# Anamorsin (CIAPIN1), Gallus gallus

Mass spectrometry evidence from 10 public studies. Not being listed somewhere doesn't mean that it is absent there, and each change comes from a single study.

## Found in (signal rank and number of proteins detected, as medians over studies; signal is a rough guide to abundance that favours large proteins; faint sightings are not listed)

• chondrogenic micromass culture — #880 of 5900 (1 study)
• bursa of Fabricius (Gallus gallus with Reticuloendotheliosis virus) — #870 of 5600 (1 study)
• brain — #980 of 6300 (1 study)
• DT40 cells — #970 of 5100 (2 studies, 890 to 1000)
• liver — #1000 of 3300 (2 studies, 520 to 1500)
• midbrain — #1400 of 5800 (1 study)
• skeletal muscle — #680 of 1000 (1 study)
• embryonic fibroblasts — #1200 of 2300 (1 study)

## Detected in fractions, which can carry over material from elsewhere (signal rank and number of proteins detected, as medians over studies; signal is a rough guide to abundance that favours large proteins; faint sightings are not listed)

• DT40 cells, chromatin — #1100 of 4200 (1 study)

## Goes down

• day 15 vs day 1 of chondrogenic culture — chondrogenic micromass cultures from chicken embryonic limb bud chondroprogenitor cells — 3.3-fold (n=3)
• day 6 vs day 1 of chondrogenic culture — chondrogenic micromass cultures from chicken embryonic limb bud chondroprogenitor cells — 2.8-fold (n=3)

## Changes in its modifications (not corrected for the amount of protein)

• S268 phosphorylation (A0A1D5P9Q2): 4 h incubation at 37.8 °C vs diapause — chicken embryos (blastoderm) — 1.3-fold lower (n=3)